# Splicing factor 3b subunit 6 (SF3B6) in Gallus gallus [A0A8V0Y6V5]

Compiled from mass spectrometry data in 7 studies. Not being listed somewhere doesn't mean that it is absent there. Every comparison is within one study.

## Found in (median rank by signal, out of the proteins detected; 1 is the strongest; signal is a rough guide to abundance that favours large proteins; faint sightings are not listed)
brain	no. 1200 of 6300 (1 study)
midbrain	no. 1800 of 5800 (1 study)
chondrogenic micromass culture	no. 1900 of 5900 (1 study)
liver	no. 2200 of 5300 (1 study)
DT40 cells	no. 2200 of 5100 (2 studies, 1300 to 3000)

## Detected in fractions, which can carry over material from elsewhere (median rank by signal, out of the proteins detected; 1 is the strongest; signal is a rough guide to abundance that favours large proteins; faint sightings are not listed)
DT40 cells, chromatin	no. 440 of 4200 (1 study)

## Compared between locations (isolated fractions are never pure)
Gallus gallus embryo cells; migrasomes (collagen) vs cell body: 3.5× lower (n=3)
Gallus gallus embryo cells; migrasomes (trypsin) vs cell body: 3.5× lower (n=2)